ARHGAP5 – Rho GTPase-activating protein 5 in Homo sapiens (entries 1 to 266 of 533)

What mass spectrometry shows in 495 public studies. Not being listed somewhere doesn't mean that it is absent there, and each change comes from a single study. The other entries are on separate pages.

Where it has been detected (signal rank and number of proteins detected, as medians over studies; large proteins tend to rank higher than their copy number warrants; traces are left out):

* Huh7 cells (Homo sapiens with MERS coronavirus)  #380 of 6900 (1 study)
* Huh7 cells (Homo sapiens with SARS coronavirus)  #370 of 6500 (1 study)
* LM2 cells  #760 of 7400 (1 study)
* cardiac organoids  #730 of 6600 (1 study)
* HFFF-TERT fibroblasts (Homo sapiens with human cytomegalovirus)  #770 of 7300 (1 study)
* urothelial cells  #860 of 7500 (1 study)
* iPSC-derived retinal pigment epithelium  #910 of 7600 (1 study)
* urothelial cells (Homo sapiens with BK polyomavirus)  #920 of 7500 (1 study)
* LS180 cells  #1200 of 11000 (1 study)
* prefrontal cortex  #1100 of 8500 (1 study)
* Huh7 cells (Homo sapiens with Severe acute respiratory syndrome coronavirus 2)  #1100 of 7600 (1 study)
* renal proximal tubular epithelial cells  #1100 of 7500 (1 study)
* renal proximal tubular epithelial cells (Homo sapiens with BK polyomavirus)  #1100 of 7500 (1 study)
* Huh7 cells  #1100 of 7400 (9 studies, middle half 710 to 1600)
* epithelial cells  #700 of 2900 (1 study)
* fibroblasts (Homo sapiens with Murine respirovirus)  #1200 of 7300 (1 study)
* D283 Med cells  #1400 of 9600 (1 study)
* HCCLM3 cells  #1100 of 5800 (1 study)
* GSC456 glioblastoma stem cells  #1200 of 7000 (1 study)
* NCI-H1568 cells  #1300 of 7200 (1 study)
* kidney tubular epithelial cells  #1500 of 9200 (1 study)
* BT-20 cells  #1700 of 8100 (1 study)
* skeletal muscle fibers  #1100 of 3200 (1 study)
* LS1034 cells  #1700 of 7900 (1 study)
* GP2d cells  #1500 of 6200 (1 study)
* mesangial cells  #1600 of 6800 (1 study)
* fibroblasts  #1700 of 7000 (2 studies, 1200 to 2100)
* ARPE-19 cells  #1800 of 8300 (1 study)
* SK-MEL-28 cells  #2100 of 11000 (1 study)
* KBM-7 cells  #1700 of 7500 (1 study)
* K029A cells  #1600 of 6600 (1 study)
* HFFF2 cells  #1700 of 6700 (1 study)
* iPSC-derived neuronal cells  #1800 of 7600 (1 study)
* 1BR3-hTERT cells  #1800 of 7400 (1 study)
* A549-ACE2 cells (Homo sapiens with Severe acute respiratory syndrome coronavirus 2)  #1700 of 6300 (1 study)
* SNU-C5 cells (Homo sapiens with Escherichia coli)  #2100 of 9100 (1 study)
* DU145 cells  #1700 of 6200 (2 studies, 1000 to 2400)
* 293T cells (Homo sapiens with Severe acute respiratory syndrome coronavirus 2)  #1900 of 7600 (1 study)
* 293T cells  #1900 of 7600 (1 study)
* 1321N1 cells  #2300 of 11000 (1 study)
* HPAC cells  #1700 of 6100 (1 study)
* glioblastoma cells  #1900 of 7200 (3 studies, 1400 to 4400)
* SNU-C5 cells  #2000 of 8000 (1 study)
* iPSC-derived neural cells  #2100 of 8300 (1 study)
* giant cell tumor of bone cells  #1900 of 7000 (1 study)
* WM239A cells  #1900 of 7200 (1 study)
* A549-ACE2 cells  #1800 of 6300 (1 study)
* osteosarcoma cells  #2000 of 7100 (1 study)
* iPSC-derived midbrain progenitor cells  #2000 of 6700 (1 study)
* retinal pigment epithelium  #2100 of 7100 (1 study)
* iPSC-derived astrocytes (Homo sapiens with JC polyomavirus)  #2100 of 7600 (1 study)
* SEM cells  #2200 of 8100 (1 study)
* NCI-H292 cells  #1900 of 6000 (1 study)
* KURAMOCHI cells  #1800 of 5100 (1 study)
* lentoid bodies  #2300 of 8700 (1 study)
* T-ALL cells  #2200 of 7500 (1 study)
* endothelial colony forming cells  #2300 of 8300 (1 study)
* UPMM2 cells  #1400 of 3000 (1 study)
* soleus muscle  #2000 of 5800 (1 study)
* white matter  #1900 of 5200 (2 studies, 1500 to 2300)
* HFFF-TERT fibroblasts  #2200 of 6900 (2 studies, 1500 to 2900)
* NCI-H1975 cells  #2300 of 7900 (1 study)
* cortical organoids  #1900 of 5400 (2 studies, 1900 to 2000)
* cultured breast cell line  #2200 of 6900 (1 study)
* HFFF-TERT fibroblasts (Homo sapiens with Vaccinia virus)  #2200 of 6900 (2 studies, 1400 to 3100)
* UPMM3 cells  #1500 of 3200 (1 study)
* melanoma  #2300 of 7400 (2 studies, 1900 to 2800)
* MDA-MB-231-LM2 cells  #2000 of 5600 (1 study)
* OVCAR-8 cells  #2200 of 6600 (1 study)
* bronchial epithelial cells (Homo sapiens with Severe acute respiratory syndrome-related coronavirus)  #2000 of 5400 (1 study)
* KM12L4a cells  #2100 of 5600 (1 study)
* cancer cell lines  #2300 of 6900 (2 studies, 2000 to 2600)
* JHOC-5 cells  #2300 of 6900 (2 studies, 1800 to 2700)
* bronchial epithelial cells (Homo sapiens with Severe acute respiratory syndrome coronavirus 2)  #2000 of 5400 (1 study)
* osteoblasts  #2300 of 7100 (1 study)
* bronchial epithelial cells  #2100 of 5500 (1 study)
* MIA PaCa-2 cells  #2200 of 6100 (8 studies, middle half 1700 to 2600)
* NB1 cells  #2600 of 8300 (2 studies, 960 to 4200)
* HLE-B3 cells  #1900 of 4600 (1 study)
* H1792 cells  #1500 of 2900 (1 study)
* MEL202 R625G-DEG cells  #2500 of 7900 (1 study)
* BJ fibroblasts  #1400 of 2500 (1 study)
* TT cells  #2600 of 8100 (1 study)
* SUM159PT cells  #2200 of 6000 (4 studies, 1900 to 4300)
* midbrain organoids  #2300 of 6300 (1 study)
* blood platelets  #1900 of 4100 (1 study)
* cerebellum  #1700 of 3500 (2 studies, 1600 to 1900)
* bone marrow mesenchymal stem cells  #2400 of 7100 (1 study)
* MDA-MB-231 cells  #2200 of 5900 (19 studies, middle half 1800 to 3400)
* MCF7 and T47D cells  #2500 of 7400 (1 study)
* Panc 10.05 cells  #2200 of 5500 (1 study)
* Huh7 cells (Homo sapiens with Zika virus)  #1300 of 1800 (1 study)
* cerebral organoids  #2500 of 6800 (5 studies, 1000 to 4100)
* cervical squamous cell carcinoma cells  #2400 of 6300 (1 study)
* Huh-7 Lunet cells  #1600 of 2700 (1 study)
* organotypic epidermis  #2500 of 6700 (1 study)
* TIG-3 cells  #2500 of 6700 (1 study)
* MDA-MB-468 cells  #2400 of 6200 (4 studies, 2000 to 3700)
* induced neurons  #2700 of 7600 (3 studies, 1700 to 4100)
* cholangiocytes  #2700 of 7500 (1 study)
* low-grade serous ovarian cancer cells  #1800 of 3400 (1 study)
* NCI-H929 cells  #2900 of 8500 (1 study)
* U-87 MG cells  #2700 of 7400 (1 study)
* HFFF-TERT fibroblasts (Homo sapiens with Human betaherpesvirus 5)  #2700 of 7000 (2 studies, 2400 to 3000)
* SW1990 cells  #2700 of 7000 (1 study)
* JJN-3 cells  #2900 of 8400 (1 study)
* keratinocytes  #2100 of 4400 (2 studies)
* SKOV3-IP1 cells  #2600 of 6300 (1 study)
* trophoblast stem cells  #2100 of 4400 (1 study)
* pluripotent stem cell-derived neurons  #2100 of 4100 (1 study)
* BT-549 cells  #2700 of 7000 (3 studies, 2400 to 2800)
* HaCaT cells  #3000 of 8400 (3 studies, 2500 to 4100)
* HaCaT cells (Homo sapiens with Human alphaherpesvirus 1)  #2500 of 5800 (1 study)
* MFM223 and MDA-MB-231 cells  #2800 of 6900 (1 study)
* colorectal cancer organoids  #2600 of 6300 (2 studies, 1900 to 3400)
* A549 cells (Homo sapiens with Influenza B virus)  #2400 of 5300 (1 study)
* LNCaP AI cells  #2700 of 6700 (1 study)
* OKF6/TERT1 cells  #2100 of 4100 (1 study)
* iPSC-derived podocytes  #1900 of 3400 (1 study)
* T47D cells  #2500 of 5600 (3 studies, 2000 to 2600)
* Purkinje cells  #1900 of 3400 (1 study)
* HCT116 cells  #2800 of 6700 (9 studies, middle half 2400 to 3500)
* coronary artery smooth muscle cells  #2100 of 4000 (1 study)
* intestinal epithelial cell monolayers  #2500 of 5500 (1 study)
* VCaP cells  #2800 of 7100 (1 study)
* PSN1 cells  #3200 of 8900 (1 study)
* dentate gyrus  #2400 of 4900 (1 study)
* embryonic stem cells  #3200 of 9000 (3 studies, 2500 to 4800)
* skeletal muscle  #2400 of 5100 (1 study)
* MD55A3 cells  #3000 of 7700 (1 study)
* SaOS-2 cells  #2500 of 5400 (2 studies, 2400 to 2600)
* perirhinal cortex  #2400 of 4900 (1 study)
* MRC-5 cells  #2600 of 5900 (1 study)
* A549 cells (Homo sapiens with Human adenovirus C serotype 5)  #2600 of 5600 (1 study)
* HPAF-II cells  #2400 of 4900 (1 study)
* dermal fibroblasts  #2900 of 7100 (2 studies, 2800 to 2900)
* Calu-3 cells (Homo sapiens with Severe acute respiratory syndrome coronavirus 2)  #3000 of 7400 (3 studies, 1500 to 4600)
* MRC-5 cells (Homo sapiens with Simian adenovirus Y25 with Severe acute respiratory syndrome coronavirus 2)  #2700 of 5900 (1 study)
* iPSC-derived myoblasts  #2600 of 5700 (1 study)
* SK-MEL-2 cells  #2800 of 6600 (1 study)
* GAMG cells  #2900 of 7000 (2 studies, 2700 to 3100)
* iPSC-derived cardioids  #2400 of 4600 (1 study)
* iPSC-derived microglia  #2800 of 6500 (1 study)
* ovarian clear cell carcinoma cells  #2800 of 6100 (1 study)
* pericytes  #2900 of 6500 (1 study)
* Mast97 cells  #3300 of 8700 (1 study)
* differentiated neural progenitor cells  #2700 of 5900 (1 study)
* DLD-1 cells  #2400 of 4600 (7 studies, 1600 to 3800)
* RKO cells  #3000 of 7000 (5 studies, 2500 to 4200)
* cerebral cortex  #2700 of 5500 (4 studies, 2100 to 3300)
* glioma stem cells  #3300 of 8500 (2 studies, 3100 to 3500)
* ovarian tumor  #3400 of 8900 (1 study)
* limbal epithelial stem cells  #2300 of 4100 (1 study)
* kidney cortex  #2900 of 6200 (1 study)
* skin fibroblasts  #2700 of 5700 (3 studies, 2500 to 5200)
* HMC3 cells  #3300 of 8200 (1 study)
* pleura  #2700 of 5500 (1 study)
* MCF-7 cells  #3000 of 6700 (14 studies, middle half 2400 to 4400)
* hippocampal graft (Homo sapiens with Mus musculus)  #3200 of 7600 (1 study)
* Jurkat cells  #3200 of 7500 (3 studies, 3200 to 4400)
* WaGa cells (Homo sapiens with Merkel cell polyomavirus)  #2400 of 4200 (1 study)
* A549 cells (Homo sapiens with Influenza A virus)  #3100 of 7100 (4 studies, 2700 to 3500)
* UPMD2 cells  #2100 of 3200 (1 study)
* head and neck squamous cell carcinoma tumor  #3600 of 9200 (1 study)
* synovial membrane  #3100 of 7000 (1 study)
* Caco-2 cells  #3100 of 6800 (3 studies, 1800 to 3200)
* A549 cells  #3200 of 7100 (20 studies, middle half 2600 to 3900)
* PC-3 cells  #3100 of 6900 (7 studies, 1700 to 4000)
* hepatic progenitor cells  #2200 of 3400 (1 study)
* A549 cells (Homo sapiens with Severe acute respiratory syndrome coronavirus 2)  #2900 of 6000 (2 studies, 2800 to 3000)
* Capan-2 cells  #2700 of 4900 (1 study)
* A673 cells  #3000 of 6300 (1 study)
* premotor cortex  #2300 of 3700 (1 study)
* HT-1080 cells  #3500 of 8500 (2 studies, 3000 to 4000)
* pericytes (Homo sapiens with Human immunodeficiency virus 1 with Severe acute respiratory syndrome coronavirus 2)  #3100 of 6500 (1 study)
* pericytes (Homo sapiens with Severe acute respiratory syndrome coronavirus 2)  #3100 of 6500 (1 study)
* NCI-H660 cells  #3800 of 9500 (1 study)
* RPTEC/TERT1 cells  #2500 of 4000 (1 study)
* colon organoids  #2900 of 5400 (2 studies, 1400 to 4300)
* frontal cortex  #2900 of 5500 (2 studies, 2700 to 3100)
* placenta barrier model  #3300 of 7000 (1 study)
* brain  #3000 of 5700 (2 studies, 2400 to 3600)
* IGROV1 cells  #2800 of 5200 (1 study)
* U2OS cells  #3400 of 7500 (8 studies, middle half 2600 to 4100)
* brainstem  #2500 of 4000 (1 study)
* SK-BR-3 cells  #3000 of 5700 (2 studies, 2200 to 3800)
* COR-L24 cells  #3700 of 8500 (1 study)
* testis  #3000 of 5700 (1 study)
* CaOV3 cells  #2800 of 5000 (1 study)
* SK-OV-3 cells  #2800 of 4900 (2 studies, 2400 to 3200)
* medulloblastoma  #3500 of 7700 (2 studies, 3200 to 3800)
* cultured adipocytes  #3100 of 6000 (1 study)
* KM12 cells  #3000 of 5500 (2 studies, 2300 to 3700)
* temporal cortex  #2800 of 4800 (2 studies, 2400 to 3200)
* blastocyst  #3000 of 5800 (1 study)
* hippocampus  #2600 of 4200 (3 studies, 2400 to 3200)
* lung  #4000 of 9800 (2 studies, 3300 to 4700)
* SCC13 cells  #2700 of 4400 (1 study)
* substantia nigra  #2900 of 5000 (2 studies, 2800 to 2900)
* cancer-associated fibroblasts  #3300 of 6700 (2 studies, 3300 to 3400)
* SK-MEL-147 cells  #3600 of 8000 (1 study)
* entorhinal cortex  #2800 of 4800 (1 study)
* stem cell-derived cardiomyocyte aggregates  #2600 of 4000 (1 study)
* kidney tubulointerstitium  #3400 of 6800 (1 study)
* liver sinusoidal endothelial cells  #3400 of 6800 (1 study)
* pancreatic neuroendocrine neoplasm  #3400 of 7000 (1 study)
* trophectoderm-like cells  #3800 of 8600 (1 study)
* T24 cells  #3600 of 7700 (2 studies, 3100 to 4100)
* HEK293 cells  #3500 of 7300 (19 studies, middle half 2600 to 4600)
* kidney  #3300 of 6400 (1 study)
* A549-hACE2 cells  #3400 of 6700 (1 study)
* HEK293T cells  #3500 of 7200 (18 studies, middle half 2300 to 4000)
* right atrium  #3000 of 5200 (2 studies, 2600 to 3400)
* Flp-In T-REx 293 cells  #3800 of 8300 (1 study)
* A375 cells  #3200 of 6200 (8 studies, middle half 2600 to 3600)
* OECM-1 cells  #3400 of 6700 (1 study)
* bone marrow mesenchymal stromal cells  #3200 of 5800 (1 study)
* low-grade serous ovarian carcinoma cell lines  #3100 of 5500 (1 study)
* Huh1 cells  #3200 of 5900 (2 studies, 2300 to 4100)
* LS174T cells  #3200 of 6000 (1 study)
* mesenchymal stem cells  #3500 of 6900 (2 studies, 3200 to 3700)
* kidney organoids  #2700 of 4200 (1 study)
* Caco-2 cells (Homo sapiens with Severe acute respiratory syndrome coronavirus 2)  #3000 of 5200 (3 studies, 1800 to 3200)
* ES-2 cells  #2900 of 4800 (1 study)
* HFF-1 cells  #3600 of 7200 (2 studies, 3400 to 3800)
* HFFF2 cells (Homo sapiens with Human betaherpesvirus 5)  #3500 of 6800 (1 study)
* MAST109 cells  #4000 of 8700 (1 study)
* K562 cells  #3400 of 6600 (6 studies, 460 to 4500)
* SCaBER cells  #3100 of 5400 (1 study)
* BT-474 cells  #3200 of 5800 (4 studies, 2100 to 4400)
* SW620 cells  #3600 of 7300 (2 studies, 3100 to 4200)
* A549-hACE2 cells (Homo sapiens with Severe acute respiratory syndrome coronavirus 2)  #3500 of 6700 (1 study)
* NIH:OVCAR-3 cells  #3000 of 4900 (1 study)
* synovial fibroblasts  #3300 of 6000 (1 study)
* medulloblastoma tumor  #3900 of 8300 (1 study)
* hTERT RPE-1 cells  #3800 of 7800 (2 studies, 3000 to 4600)
* telencephalic organoids  #3300 of 5900 (1 study)
* iPSC-derived cortical neurons  #2900 of 4600 (1 study)
* esophagus  #3300 of 6000 (1 study)
* patient-derived tumoroids  #3500 of 6600 (1 study)
* HepG2 cells  #3800 of 7800 (11 studies, middle half 3400 to 4200)
* urothelial tumoroids  #2700 of 3800 (1 study)
* mammary epithelial and breast cancer cell lines  #2800 of 4300 (1 study)
* NCI-H2030 cells  #3800 of 7900 (1 study)
* CA1 region of hippocampus  #3200 of 5300 (1 study)
* A2780 cells  #3500 of 6300 (2 studies, 2100 to 4800)
* bladder cancer cell lines  #3000 of 4900 (1 study)
* OVSAHO cells  #3100 of 5000 (1 study)
* SW480 cells  #3900 of 7900 (3 studies, 3000 to 4800)
* N/TERT keratinocytes  #3000 of 4700 (1 study)
* enteroids  #3500 of 6300 (1 study)
* HEK293T cells (Homo sapiens with Severe acute respiratory syndrome coronavirus 2)  #3200 of 5200 (1 study)
* KG-1a cells  #3400 of 6000 (1 study)
* foreskin fibroblasts  #3800 of 7200 (1 study)
* left atrium  #3200 of 5300 (1 study)
* SK-N-SH cells (Homo sapiens with Severe acute respiratory syndrome coronavirus 2)  #3000 of 4600 (1 study)
* intestinal organoid monolayers (Homo sapiens with microbial community)  #3500 of 6300 (1 study)
* LPS141 cells  #3600 of 6600 (1 study)
* neural progenitor cells  #3900 of 7500 (2 studies, 3100 to 4600)
* iPSC-derived macrophages  #3500 of 6100 (2 studies, 2100 to 4900)
* craniopharyngioma  #3300 of 5300 (1 study)
* H4 cells  #3200 of 5100 (1 study)
* HT-29 cells  #4300 of 9100 (3 studies, 1900 to 4300)
* embryoid bodies  #3800 of 7200 (1 study)
* KCNR cells  #4200 of 8700 (1 study)
* MCF10A cells  #3900 of 7400 (3 studies, 2100 to 3900)